# Neurospora crassa nuo14.8 – NADH-ubiquinone oxidoreductase 14.8 kDa subunit

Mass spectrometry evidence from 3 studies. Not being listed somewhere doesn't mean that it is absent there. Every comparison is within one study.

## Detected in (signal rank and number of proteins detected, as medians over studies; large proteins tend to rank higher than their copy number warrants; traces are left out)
• mycelium: no. 930 of 3600 (1 study)
• cultured cells: no. 1100 of 3200 (2 studies, 700 to 1400)
• conidia: no. 1100 of 3600 (1 study)